**EIF1AX Eukaryotic translation initiation factor 4C, Bos taurus**

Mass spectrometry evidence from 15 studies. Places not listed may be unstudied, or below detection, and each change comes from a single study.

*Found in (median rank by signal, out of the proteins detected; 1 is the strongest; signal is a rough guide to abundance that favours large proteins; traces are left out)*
- myoblasts: rank 150 of 4800 (1 study)
- testis: rank 390 of 4400 (1 study)
- granulosa cells: rank 440 of 4100 (1 study)
- cumulus cells: rank 380 of 2100 (1 study)
- corpus luteum: rank 500 of 1700 (1 study)
- oocytes: rank 330 of 700 (2 studies, 290 to 370)
- embryo: rank 720 of 1700 (1 study)
- anterior pituitary: rank 1100 of 3800 (1 study)
- 8-12 cell embryo: rank 740 of 1600 (1 study)
- 4-6 cell embryo: rank 790 of 1600 (1 study)
- blastocyst: rank 930 of 2200 (2 studies, 750 to 1100)
- submandibular gland: rank 1700 of 3100 (1 study)
- rumen epithelium: rank 1700 of 3000 (1 study)
- kidney: rank 2900 of 5200 (1 study)

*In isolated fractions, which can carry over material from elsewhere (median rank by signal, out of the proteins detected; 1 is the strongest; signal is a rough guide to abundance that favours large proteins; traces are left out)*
- lens cortex, insoluble fraction: rank 240 of 1200 (1 study)

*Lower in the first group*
- pregnancy month >7 vs month 1-2 — corpus luteum of German Fleckvieh dairy cows — 1.9× (n=8)
- conventional differentiation medium vs undifferentiated myoblasts in myoblast medium — primary bovine myoblast lines derived from skeletal muscle and expanded in culture — 2.3× (n=2)

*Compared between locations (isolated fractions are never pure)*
- outer cortex region 1 vs outer cortex region 2 — soluble fraction of lens cortex fiber cells from bovine lenses — 2.7× higher (n=4)